## DDB1 Damage specific DNA binding protein 1, Chlorocebus sabaeus

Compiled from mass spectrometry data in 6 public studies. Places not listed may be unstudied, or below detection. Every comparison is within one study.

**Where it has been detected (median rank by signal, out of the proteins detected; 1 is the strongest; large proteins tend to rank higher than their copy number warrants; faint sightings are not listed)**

- Vero E6 cells | #670 of 5100 (2 studies, 190 to 1100)
- Vero E6 cells (Chlorocebus sabaeus with Severe acute respiratory syndrome coronavirus 2) | #440 of 1600 (5 studies, 220 to 700)
- COS-7 cells | #1100 of 7900 (1 study)